# Sphingolipids in serum of male C57BL/6 mice chronically infected with Toxoplasma gondii

Adult male C57BL/6 mice were infected intraperitoneally with cysts of the Me49 strain of Toxoplasma gondii, a protozoan parasite that establishes chronic infection and in this model causes progressive, inflammation-driven muscle wasting (cachexia). Seven weeks after infection, serum was taken after a 4-hour fast, and sphingoid bases, their phosphates, ceramides, dihydroceramides, hexosylceramides and sphingomyelins were measured by targeted LC-MS/MS.

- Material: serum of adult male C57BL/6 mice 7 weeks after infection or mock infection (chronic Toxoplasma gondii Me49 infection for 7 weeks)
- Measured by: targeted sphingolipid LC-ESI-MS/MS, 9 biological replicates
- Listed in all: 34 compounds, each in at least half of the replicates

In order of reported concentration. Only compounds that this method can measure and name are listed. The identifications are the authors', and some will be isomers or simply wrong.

- SM 18:1;O2/16:0
- SM 18:1;O2/24:1
- SM 18:1;O2/22:0
- SM 18:1;O2/24:0
- SM 18:1;O2/22:1
- S1P
- SM 18:1;O2/18:0
- Cer 18:1;O2/24:1
- Cer 18:1;O2/24:0
- SM 18:1;O2/20:0
- SPBP 18:0;O2
- Cer 18:1;O2/22:0
- Cer 18:1;O2/16:0
- SM 18:1;O2/20:1
- HexCer 18:1;O2/24:1
- HexCer 18:1;O2/22:0
- HexCer 18:1;O2/24:0
- HexCer 18:1;O2/16:0
- Cer 18:0;O2/24:1
- Cer 18:0;O2/24:0
- Cer 18:1;O2/20:0
- Cer 18:0;O2/22:0
- Cer 18:1;O2/22:1
- SPB 18:0;O2
- Sphingosine
- HexCer 18:1;O2/20:0
- Cer 18:1;O2/18:0
- Cer 18:0;O2/16:0
- HexCer 18:1;O2/18:0
- Cer 18:0;O2/20:0
- HexCer 18:1;O2/22:1
- Cer 18:0;O2/18:0
- LSM 18:1;O2
- HexSPB 18:1;O2

As in healthy mouse serum, sphingomyelins with 16:0 and 22 to 24-carbon acyl chains make up most of the measured sphingolipid. Sphingosine-1-phosphate and dihydrosphingosine-1-phosphate are the most abundant free sphingoid-base species; in serum they are partly released from platelets and red cells during clotting.